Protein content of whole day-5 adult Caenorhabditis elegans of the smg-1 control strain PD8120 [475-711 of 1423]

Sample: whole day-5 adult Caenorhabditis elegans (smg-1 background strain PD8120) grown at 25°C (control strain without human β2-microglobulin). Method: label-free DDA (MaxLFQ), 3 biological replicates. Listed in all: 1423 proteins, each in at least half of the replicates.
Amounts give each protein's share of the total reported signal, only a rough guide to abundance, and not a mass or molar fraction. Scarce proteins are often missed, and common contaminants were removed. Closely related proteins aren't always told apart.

{"gene": "rpn-11", "protein": "26S proteasome non-ATPase regulatory subunit 14", "share (%)": 0.045}
{"gene": "snr-5", "protein": "Probable small nuclear ribonucleoprotein F", "share (%)": 0.045}
{"gene": "C07D8.6", "protein": "NADP-dependent oxidoreductase domain-containing protein", "share (%)": 0.045}
{"gene": "ivd-1", "protein": "Isovaleryl-CoA dehydrogenase, mitochondrial", "share (%)": 0.045}
{"gene": "nucl-1", "protein": "Nucleolin homolog 1", "share (%)": 0.044}
{"gene": "spc-1", "protein": "Spectrin alpha chain", "share (%)": 0.044}
{"gene": "arp-1", "protein": "Actin", "share (%)": 0.044}
{"gene": "prps-1", "protein": "ribose-phosphate diphosphokinase", "share (%)": 0.044}
{"gene": "kdp-1", "protein": "KASH (Klarsicht/ANC-1/Syne Homology) Domain Protein", "share (%)": 0.044}
{"gene": "CELE_F59B1.2", "protein": "Secreted protein", "share (%)": 0.044}
{"gene": "dhs-12", "protein": "NAD(P)-binding protein", "share (%)": 0.044}
{"gene": "alx-1", "protein": "Apoptosis-linked gene 2-interacting protein X 1", "share (%)": 0.044}
{"gene": "nduv-2", "protein": "Probable NADH dehydrogenase [ubiquinone] flavoprotein 2, mitochondrial", "share (%)": 0.043}
{"gene": "lam-2", "protein": "Laminin-like protein lam-2", "share (%)": 0.043}
{"gene": "F49C12.11", "protein": "Translation machinery-associated protein 7 homolog", "share (%)": 0.043}
{"gene": "skr-3", "protein": "Skp1-related protein", "share (%)": 0.043}
{"gene": "msp-63/msp-49/msp-55/…", "protein": "Major sperm protein 63", "share (%)": 0.043}
{"gene": "act-2", "protein": "Actin-2", "share (%)": 0.043}
{"gene": "rpl-38", "protein": "Large ribosomal subunit protein eL38", "share (%)": 0.043}
{"gene": "vha-15", "protein": "Probable V-type proton ATPase subunit H 2", "share (%)": 0.043}
{"gene": "ule-2", "protein": "Uterine Lumin Expressed/locailized", "share (%)": 0.043}
{"gene": "rpt-5", "protein": "26S protease regulatory subunit 6A", "share (%)": 0.043}
{"gene": "ketn-1", "protein": "Kettin homolog", "share (%)": 0.043}
{"gene": "ftn-2", "protein": "Ferritin", "share (%)": 0.043}
{"gene": "T19H12.2", "protein": "Acidic leucine-rich nuclear phosphoprotein 32-related protein 2", "share (%)": 0.043}
{"gene": "upb-1", "protein": "Beta-ureidopropionase", "share (%)": 0.043}
{"gene": "cey-3", "protein": "CSD domain-containing protein", "share (%)": 0.043}
{"gene": "sucl-2", "protein": "Succinate--CoA ligase [ADP/GDP-forming] subunit alpha, mitochondrial", "share (%)": 0.043}
{"gene": "CELE_T16G12.3", "protein": "Nuclear receptor corepressor 2", "share (%)": 0.043}
{"gene": "CELE_K07E3.4", "protein": "formate--tetrahydrofolate ligase", "share (%)": 0.042}
{"gene": "F38B2.4", "protein": "Adenylate kinase isoenzyme 1", "share (%)": 0.042}
{"gene": "CELE_F53F1.2", "protein": "NADP-dependent oxidoreductase domain-containing protein", "share (%)": 0.042}
{"gene": "sdha-1", "protein": "Succinate dehydrogenase [ubiquinone] flavoprotein subunit, mitochondrial", "share (%)": 0.042}
{"gene": "rpa-1", "protein": "Probable replication factor A 73 kDa subunit", "share (%)": 0.042}
{"gene": "acly-1", "protein": "Probable ATP-citrate synthase", "share (%)": 0.042}
{"gene": "C06A6.4", "protein": "Aminoacylase-1", "share (%)": 0.042}
{"gene": "sucl-1", "protein": "Succinate--CoA ligase [ADP/GDP-forming] subunit alpha, mitochondrial", "share (%)": 0.041}
{"gene": "C27H6.8", "protein": "MYG1 protein C27H6.8", "share (%)": 0.041}
{"gene": "mcm-7", "protein": "DNA helicase", "share (%)": 0.041}
{"gene": "fkb-1", "protein": "Peptidyl-prolyl cis-trans isomerase", "share (%)": 0.041}
{"gene": "rpl-37.2", "protein": "Large ribosomal subunit protein eL37", "share (%)": 0.041}
{"gene": "cisd-1", "protein": "CDGSH iron-sulfur domain-containing protein 2 homologue", "share (%)": 0.041}
{"gene": "pod-1", "protein": "Coronin-7", "share (%)": 0.041}
{"gene": "csq-1", "protein": "Calsequestrin", "share (%)": 0.041}
{"gene": "snr-7", "protein": "Probable small nuclear ribonucleoprotein G", "share (%)": 0.041}
{"gene": "T25B9.9", "protein": "6-phosphogluconate dehydrogenase, decarboxylating", "share (%)": 0.041}
{"gene": "gpd-4/gpd-1", "protein": "Glyceraldehyde-3-phosphate dehydrogenase 4", "share (%)": 0.041}
{"gene": "4D656", "protein": "Endoplasmic reticulum transmembrane protein", "share (%)": 0.04}
{"gene": "gcst-1", "protein": "Aminomethyltransferase", "share (%)": 0.04}
{"gene": "fars-3", "protein": "Phenylalanine--tRNA ligase beta subunit", "share (%)": 0.04}
{"gene": "tnt-2", "protein": "Troponin T", "share (%)": 0.04}
{"gene": "Y43F8C.13", "protein": "Nucleoside hydrolase", "share (%)": 0.04}
{"gene": "sma-1", "protein": "Spectrin beta chain", "share (%)": 0.04}
{"gene": "ZC434.8", "protein": "Probable arginine kinase ZC434.8", "share (%)": 0.04}
{"gene": "alh-3", "protein": "10-formyltetrahydrofolate dehydrogenase", "share (%)": 0.04}
{"gene": "nkb-1", "protein": "Sodium/potassium-transporting ATPase subunit beta-1", "share (%)": 0.04}
{"gene": "lfi-1", "protein": "Rootletin-like coiled-coil domain-containing protein", "share (%)": 0.04}
{"gene": "ola-1", "protein": "Obg-like ATPase 1", "share (%)": 0.04}
{"gene": "ctl-2", "protein": "Peroxisomal catalase 1", "share (%)": 0.04}
{"gene": "pbs-7", "protein": "Proteasome subunit beta", "share (%)": 0.04}
{"gene": "CELE_R05H5.3", "protein": "protein-disulfide reductase", "share (%)": 0.04}
{"gene": "maoc-1", "protein": "MaoC-like domain-containing protein", "share (%)": 0.04}
{"gene": "ZK1073.1", "protein": "Uncharacterized protein ZK1073.1", "share (%)": 0.039}
{"gene": "hsp-16.1", "protein": "Heat shock protein Hsp-16.1/Hsp-16.11", "share (%)": 0.039}
{"gene": "CELE_F20G2.2", "protein": "DeHydrogenases, Short chain", "share (%)": 0.039}
{"gene": "rpn-2", "protein": "26S proteasome non-ATPase regulatory subunit 1", "share (%)": 0.039}
{"gene": "cdc-48.2", "protein": "Transitional endoplasmic reticulum ATPase homolog 2", "share (%)": 0.038}
{"gene": "aqp-7", "protein": "Aquaporin-9", "share (%)": 0.038}
{"gene": "CELE_F48E8.3", "protein": "fumarate reductase (NADH)", "share (%)": 0.038}
{"gene": "CELE_H03A11.2", "protein": "NLPC_P60 domain-containing protein", "share (%)": 0.038}
{"gene": "cey-1", "protein": "CSD domain-containing protein", "share (%)": 0.038}
{"gene": "pfkb-1.1", "protein": "6-phosphofructo-2-kinase domain-containing protein", "share (%)": 0.038}
{"gene": "tars-1", "protein": "Threonine--tRNA ligase, cytoplasmic", "share (%)": 0.038}
{"gene": "let-767", "protein": "Very-long-chain 3-oxooacyl-coA reductase let-767", "share (%)": 0.038}
{"gene": "stha-3", "protein": "Conserved secreted protein", "share (%)": 0.038}
{"gene": "rpt-1", "protein": "26S proteasome regulatory subunit 7", "share (%)": 0.038}
{"gene": "ima-3", "protein": "Importin subunit alpha-3", "share (%)": 0.038}
{"gene": "dct-18", "protein": "DAF-16/FOXO Controlled, germline Tumor affecting", "share (%)": 0.038}
{"gene": "lam-1", "protein": "Laminin subunit beta-1", "share (%)": 0.038}
{"gene": "otub-1", "protein": "Ubiquitin thioesterase otubain-like", "share (%)": 0.038}
{"gene": "iars-1", "protein": "Isoleucine--tRNA ligase, cytoplasmic", "share (%)": 0.037}
{"gene": "ctsa-1.2", "protein": "Serine carboxypeptidase ctsa-1.2", "share (%)": 0.037}
{"gene": "daf-41", "protein": "Co-chaperone protein daf-41", "share (%)": 0.037}
{"gene": "dnpp-1", "protein": "Aspartyl aminopeptidase", "share (%)": 0.037}
{"gene": "idhb-1", "protein": "Probable isocitrate dehydrogenase [NAD] subunit beta, mitochondrial", "share (%)": 0.037}
{"gene": "exc-15", "protein": "NADP-dependent oxidoreductase domain-containing protein", "share (%)": 0.037}
{"gene": "ttx-7", "protein": "Inositol monophosphatase ttx-7", "share (%)": 0.036}
{"gene": "unc-89", "protein": "Muscle M-line assembly protein unc-89", "share (%)": 0.036}
{"gene": "CELE_Y48G10A.1", "protein": "S-formylglutathione hydrolase", "share (%)": 0.036}
{"gene": "gpdh-2", "protein": "Probable glycerol-3-phosphate dehydrogenase 2", "share (%)": 0.036}
{"gene": "lmp-1", "protein": "LAMP family protein lmp-1", "share (%)": 0.036}
{"gene": "CELE_Y25C1A.13", "protein": "Delta(3,5)-Delta(2,4)-dienoyl-CoA isomerase, mitochondrial", "share (%)": 0.036}
{"gene": "eif-2alpha", "protein": "Eukaryotic translation initiation factor 2 subunit 1", "share (%)": 0.036}
{"gene": "fah-1", "protein": "Fumarylacetoacetase", "share (%)": 0.036}
{"gene": "gyg-1", "protein": "Glycogenin-1", "share (%)": 0.036}
{"gene": "phy-2", "protein": "Prolyl 4-hydroxylase subunit alpha-2", "share (%)": 0.036}
{"gene": "rme-1", "protein": "Dynamin-type G domain-containing protein", "share (%)": 0.036}
{"gene": "elo-1", "protein": "Long chain fatty acid elongase 1", "share (%)": 0.035}
{"gene": "dct-16", "protein": "DAF-16/FOXO Controlled, germline Tumor affecting", "share (%)": 0.035}
{"gene": "let-2", "protein": "Collagen alpha-2(IV) chain", "share (%)": 0.035}
{"gene": "CELE_Y71F9AL.9", "protein": "CUE domain-containing protein", "share (%)": 0.035}
{"gene": "nspg-10", "protein": "Secreted protein", "share (%)": 0.035}
{"gene": "CELE_F45H10.2", "protein": "Cytochrome b-c1 complex subunit 8", "share (%)": 0.035}
{"gene": "usp-14", "protein": "Ubiquitin carboxyl-terminal hydrolase 14", "share (%)": 0.035}
{"gene": "trap-2", "protein": "Translocon-associated protein subunit beta", "share (%)": 0.035}
{"gene": "frm-1", "protein": "Moesin/ezrin/radixin homolog 1", "share (%)": 0.035}
{"gene": "CELE_F55H12.4", "protein": "DB domain-containing protein", "share (%)": 0.035}
{"gene": "C32D5.8", "protein": "protein-disulfide reductase", "share (%)": 0.035}
{"gene": "rpt-3", "protein": "Probable 26S proteasome regulatory subunit 6B", "share (%)": 0.035}
{"gene": "cox-6c", "protein": "Mitochondrial cytochrome c oxidase subunit VIc/VIIs domain-containing protein", "share (%)": 0.035}
{"gene": "gst-42", "protein": "Probable maleylacetoacetate isomerase", "share (%)": 0.035}
{"gene": "pgm-2", "protein": "Phosphoglucomutase-2", "share (%)": 0.034}
{"gene": "txdc-17", "protein": "Thioredoxin domain-containing protein 17", "share (%)": 0.034}
{"gene": "unc-108", "protein": "Ras-related protein Rab-2", "share (%)": 0.034}
{"gene": "hpo-18", "protein": "ATP synthase subunit epsilon, mitochondrial", "share (%)": 0.034}
{"gene": "cyc-1", "protein": "Cytochrome c domain-containing protein", "share (%)": 0.034}
{"gene": "eif-3.B", "protein": "Eukaryotic translation initiation factor 3 subunit B", "share (%)": 0.034}
{"gene": "F13E6.1", "protein": "Uncharacterized protein F13E6.1", "share (%)": 0.034}
{"gene": "wars-1", "protein": "Tryptophan--tRNA ligase, cytoplasmic", "share (%)": 0.034}
{"gene": "garr-1", "protein": "Probable H/ACA ribonucleoprotein complex subunit 1-like protein", "share (%)": 0.034}
{"gene": "ldh-1", "protein": "L-lactate dehydrogenase", "share (%)": 0.034}
{"gene": "hprt-1", "protein": "Hypoxanthine phosphoribosyltransferase", "share (%)": 0.034}
{"gene": "CELE_F45D11.15", "protein": "B30.2/SPRY domain-containing protein", "share (%)": 0.034}
{"gene": "xpo-1", "protein": "Importin N-terminal domain-containing protein", "share (%)": 0.033}
{"gene": "cpn-4", "protein": "Calponin-homology (CH) domain-containing protein", "share (%)": 0.033}
{"gene": "sqd-1", "protein": "RRM domain-containing protein", "share (%)": 0.033}
{"gene": "fau-1", "protein": "Ubiquitin-like domain-containing protein", "share (%)": 0.033}
{"gene": "elo-6", "protein": "Long chain fatty acid elongase 6", "share (%)": 0.033}
{"gene": "CELE_ZC247.1", "protein": "63 kDa sperm flagellar membrane protein", "share (%)": 0.033}
{"gene": "gldc-1", "protein": "Glycine cleavage system P protein", "share (%)": 0.033}
{"gene": "CELE_ZK1320.9", "protein": "Acetyl-CoA hydrolase", "share (%)": 0.032}
{"gene": "cpr-9", "protein": "Peptidase C1A papain C-terminal domain-containing protein", "share (%)": 0.032}
{"gene": "eif-3.E", "protein": "Eukaryotic translation initiation factor 3 subunit E", "share (%)": 0.032}
{"gene": "CELE_F44E5.4", "protein": "Heat shock protein 70", "share (%)": 0.032}
{"gene": "snr-3", "protein": "Probable small nuclear ribonucleoprotein Sm D1", "share (%)": 0.032}
{"gene": "kin-3", "protein": "Casein kinase II subunit alpha", "share (%)": 0.032}
{"gene": "CELE_VF13D12L.3", "protein": "Malate dehydrogenase", "share (%)": 0.032}
{"gene": "erfa-1", "protein": "Eukaryotic peptide chain release factor subunit 1", "share (%)": 0.032}
{"gene": "sgt-1", "protein": "SGTA homodimerisation domain-containing protein", "share (%)": 0.032}
{"gene": "marb-1", "protein": "Isochorismatase domain-containing protein 1", "share (%)": 0.032}
{"gene": "dnj-12", "protein": "DNaJ domain (Prokaryotic heat shock protein)", "share (%)": 0.032}
{"gene": "gsy-1", "protein": "Glycogen [starch] synthase", "share (%)": 0.032}
{"gene": "tni-3", "protein": "Troponin I 3", "share (%)": 0.032}
{"gene": "nars-1", "protein": "Asparagine--tRNA ligase, cytoplasmic", "share (%)": 0.032}
{"gene": "nsun-2", "protein": "tRNA (cytosine(34)-C(5))-methyltransferase", "share (%)": 0.032}
{"gene": "CELE_Y94H6A.10", "protein": "Ulp1 protease family, C-terminal catalytic domain containing protein", "share (%)": 0.031}
{"gene": "adss-1", "protein": "Adenylosuccinate synthetase", "share (%)": 0.031}
{"gene": "C18B2.3", "protein": "Uncharacterized protein", "share (%)": 0.031}
{"gene": "eif-1.a", "protein": "Eukaryotic translation initiation factor 4C", "share (%)": 0.031}
{"gene": "C08F11.12", "protein": "UPF0375 protein C08F11.12", "share (%)": 0.031}
{"gene": "sec-11", "protein": "Signal peptidase complex catalytic subunit SEC11", "share (%)": 0.031}
{"gene": "skr-1", "protein": "Skp1-related protein", "share (%)": 0.031}
{"gene": "copg-1", "protein": "Probable coatomer subunit gamma", "share (%)": 0.031}
{"gene": "pfn-3", "protein": "Profilin-3", "share (%)": 0.031}
{"gene": "gtbp-1", "protein": "Ras GTPase-activating protein-binding protein gtbp-1", "share (%)": 0.031}
{"gene": "rpn-8", "protein": "26S proteasome non-ATPase regulatory subunit 7", "share (%)": 0.031}
{"gene": "pbs-3", "protein": "Proteasome subunit beta type-3", "share (%)": 0.031}
{"gene": "glp-4", "protein": "Valine--tRNA ligase", "share (%)": 0.031}
{"gene": "arx-6", "protein": "Probable actin-related protein 2/3 complex subunit 4", "share (%)": 0.031}
{"gene": "cpg-2", "protein": "Chondroitin proteoglycan-2", "share (%)": 0.031}
{"gene": "mlc-4", "protein": "Myosin regulatory light chain", "share (%)": 0.031}
{"gene": "cox-4", "protein": "Cytochrome c oxidase subunit 4", "share (%)": 0.031}
{"gene": "irg-7", "protein": "Protein irg-7", "share (%)": 0.031}
{"gene": "CELE_F49E2.5", "protein": "Nucleolar protein 16", "share (%)": 0.031}
{"gene": "ttr-2", "protein": "Transthyretin-like protein 2", "share (%)": 0.03}
{"gene": "acdh-12", "protein": "Very long-chain specific acyl-CoA dehydrogenase, mitochondrial", "share (%)": 0.03}
{"gene": "acly-2", "protein": "ATP-citrate synthase", "share (%)": 0.03}
{"gene": "hrpr-1", "protein": "RRM domain-containing protein", "share (%)": 0.03}
{"gene": "cif-1", "protein": "COP9/Signalosome and eIF3 complex-shared subunit 1", "share (%)": 0.03}
{"gene": "alh-6", "protein": "Multifunctional fusion protein", "share (%)": 0.03}
{"gene": "nol-56", "protein": "Nucleolar protein 56", "share (%)": 0.03}
{"gene": "dyn-1", "protein": "Dynamin", "share (%)": 0.03}
{"gene": "asp-3", "protein": "Aspartic protease 3", "share (%)": 0.03}
{"gene": "vpr-1", "protein": "Major sperm protein", "share (%)": 0.03}
{"gene": "ucr-2.2", "protein": "Peptidase M16 N-terminal domain-containing protein", "share (%)": 0.03}
{"gene": "F40A3.3", "protein": "Phosphatidylethanolamine-binding protein homolog F40A3.3", "share (%)": 0.03}
{"gene": "CELE_F20D1.3", "protein": "Protein Skeletor", "share (%)": 0.03}
{"gene": "idh-2", "protein": "Isocitrate dehydrogenase", "share (%)": 0.03}
{"gene": "vha-2", "protein": "V-type proton ATPase 16 kDa proteolipid subunit c 3", "share (%)": 0.03}
{"gene": "ubxn-1", "protein": "UBX domain-containing protein 1", "share (%)": 0.03}
{"gene": "CELE_ZK856.7", "protein": "Secreted protein", "share (%)": 0.029}
{"gene": "C05D11.1", "protein": "Uncharacterized protein C05D11.1", "share (%)": 0.029}
{"gene": "pmt-1", "protein": "Phosphoethanolamine N-methyltransferase 1", "share (%)": 0.029}
{"gene": "vha-9", "protein": "Probable V-type proton ATPase subunit F", "share (%)": 0.029}
{"gene": "nuo-1", "protein": "NADH dehydrogenase [ubiquinone] flavoprotein 1, mitochondrial", "share (%)": 0.029}
{"gene": "npp-12", "protein": "BIG2 domain-containing protein", "share (%)": 0.029}
{"gene": "dap-1", "protein": "Mammalian cell Death Associated Protein related", "share (%)": 0.029}
{"gene": "adh-5", "protein": "Alcohol dehydrogenase class-3", "share (%)": 0.029}
{"gene": "erfa-3", "protein": "Tr-type G domain-containing protein", "share (%)": 0.029}
{"gene": "kynu-1", "protein": "Kynureninase", "share (%)": 0.029}
{"gene": "nmt-1", "protein": "Probable glycylpeptide N-tetradecanoyltransferase", "share (%)": 0.029}
{"gene": "acp-6", "protein": "Histidine phosphatase family protein", "share (%)": 0.029}
{"gene": "cisd-3.2", "protein": "Iron-binding zinc finger CDGSH type domain-containing protein", "share (%)": 0.028}
{"gene": "tomm-22", "protein": "Mitochondrial import receptor subunit TOM22 homolog", "share (%)": 0.028}
{"gene": "T28D9.1", "protein": "Uncharacterized protein T28D9.1", "share (%)": 0.028}
{"gene": "vha-16", "protein": "V-type proton ATPase subunit", "share (%)": 0.028}
{"gene": "qars-1", "protein": "Probable glutamine--tRNA ligase", "share (%)": 0.028}
{"gene": "sams-1", "protein": "Probable S-adenosylmethionine synthase 1", "share (%)": 0.028}
{"gene": "copa-1", "protein": "Coatomer subunit alpha", "share (%)": 0.028}
{"gene": "lin-53", "protein": "Probable histone-binding protein lin-53", "share (%)": 0.028}
{"gene": "pfk-1.1", "protein": "ATP-dependent 6-phosphofructokinase 1", "share (%)": 0.028}
{"gene": "rpt-2", "protein": "Probable 26S proteasome regulatory subunit 4", "share (%)": 0.028}
{"gene": "ubc-18", "protein": "Ubiquitin-conjugating enzyme E2 ubc-18", "share (%)": 0.028}
{"gene": "bckd-1A", "protein": "2-oxoisovalerate dehydrogenase subunit alpha, mitochondrial", "share (%)": 0.028}
{"gene": "clec-1", "protein": "C-type lectin domain-containing protein", "share (%)": 0.028}
{"gene": "emc-2", "protein": "ER membrane protein complex subunit 2", "share (%)": 0.028}
{"gene": "eif-3.C", "protein": "Eukaryotic translation initiation factor 3 subunit C", "share (%)": 0.027}
{"gene": "CELE_Y47G6A.22", "protein": "DeHydrogenases, Short chain", "share (%)": 0.027}
{"gene": "Y37D8A.2", "protein": "Putative phospholipase B-like 1", "share (%)": 0.027}
{"gene": "ech-7", "protein": "Probable enoyl-CoA hydratase, mitochondrial", "share (%)": 0.027}
{"gene": "pgm-3", "protein": "Phosphoacetylglucosamine mutase", "share (%)": 0.027}
{"gene": "hrg-11.3", "protein": "C-type LECtin", "share (%)": 0.027}
{"gene": "dhs-6", "protein": "Hydroxysteroid dehydrogenase-like protein 2", "share (%)": 0.027}
{"gene": "snb-1", "protein": "Synaptobrevin-1", "share (%)": 0.027}
{"gene": "prmt-1", "protein": "Protein arginine N-methyltransferase 1", "share (%)": 0.027}
{"gene": "bckd-1b", "protein": "2-oxoisovalerate dehydrogenase subunit beta, mitochondrial", "share (%)": 0.027}
{"gene": "C28H8.3", "protein": "Uncharacterized helicase C28H8.3", "share (%)": 0.027}
{"gene": "ndua-5", "protein": "Probable NADH dehydrogenase [ubiquinone] 1 alpha subcomplex subunit 5", "share (%)": 0.027}
{"gene": "pqn-22", "protein": "Zasp-like motif domain-containing protein", "share (%)": 0.026}
{"gene": "pbs-2", "protein": "Proteasome subunit beta type", "share (%)": 0.026}
{"gene": "uev-1", "protein": "Ubiquitin-conjugating enzyme E2 variant 1", "share (%)": 0.026}
{"gene": "cdc-42", "protein": "Cell division control protein 42 homolog", "share (%)": 0.026}
{"gene": "CELE_Y39G8B.1", "protein": "NADP-dependent oxidoreductase domain-containing protein", "share (%)": 0.026}
{"gene": "eif-2bepsilon", "protein": "Translation initiation factor eIF2B subunit epsilon", "share (%)": 0.026}
{"gene": "cars-1", "protein": "Cysteine--tRNA ligase, cytoplasmic", "share (%)": 0.026}
{"gene": "ran-3", "protein": "Regulator of chromosome condensation", "share (%)": 0.026}
{"gene": "C15H9.9", "protein": "Protein sleepless", "share (%)": 0.026}
{"gene": "asp-2", "protein": "Peptidase A1 domain-containing protein", "share (%)": 0.026}
{"gene": "dhc-1", "protein": "Dynein heavy chain, cytoplasmic", "share (%)": 0.026}
{"gene": "CELE_T19B10.2", "protein": "DUF19 domain-containing protein", "share (%)": 0.026}
{"gene": "mccc-1", "protein": "Methylcrotonoyl-CoA carboxylase subunit alpha, mitochondrial", "share (%)": 0.026}
{"gene": "ahsa-1", "protein": "Activator of Hsp90 ATPase AHSA1-like N-terminal domain-containing protein", "share (%)": 0.025}
{"gene": "sucg-1", "protein": "Succinate--CoA ligase [GDP-forming] subunit beta, mitochondrial", "share (%)": 0.025}
{"gene": "app-1", "protein": "Xaa-Pro aminopeptidase app-1", "share (%)": 0.025}
{"gene": "acdh-9", "protein": "Isobutyryl-CoA dehydrogenase, mitochondrial", "share (%)": 0.025}
{"gene": "cas-1", "protein": "Adenylyl cyclase-associated protein", "share (%)": 0.025}
{"gene": "cpt-2", "protein": "Calponin-homology (CH) domain-containing protein", "share (%)": 0.025}